**cwlM, N-acetylmuramoyl-L-alanine amidase CwlM in Mycobacterium tuberculosis**

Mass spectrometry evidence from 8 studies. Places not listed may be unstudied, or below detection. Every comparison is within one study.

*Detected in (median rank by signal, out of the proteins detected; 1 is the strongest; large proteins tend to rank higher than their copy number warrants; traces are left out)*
- cultured cells; #1100 of 2300 (8 studies, middle half 950 to 1500)

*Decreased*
- DETA/NO (20 h) vs untreated [Mycobacterium tuberculosis H37Rv cultured in Middlebrook 7H9 broth]: 2.2× (n=3)
- acid stress pH 4.5 vs pH 6.5 [cell lysate of Mycobacterium tuberculosis clinical isolate S169 cultures]: 1.9× (n=3)